Os01g0691700 (Serine/threonine-protein phosphatase), Oryza sativa

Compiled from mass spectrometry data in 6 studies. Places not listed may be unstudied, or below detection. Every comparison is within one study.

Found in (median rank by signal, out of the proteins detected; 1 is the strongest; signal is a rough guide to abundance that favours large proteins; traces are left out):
shoot  no. 1300 of 4300 (1 study)
shoot (Oryza sativa with Rhizoctonia solani)  no. 1300 of 4300 (1 study)
seedling  no. 1400 of 4200 (1 study)
leaf  no. 2600 of 7700 (4 studies, 1500 to 4200)
seed  no. 2900 of 6000 (1 study)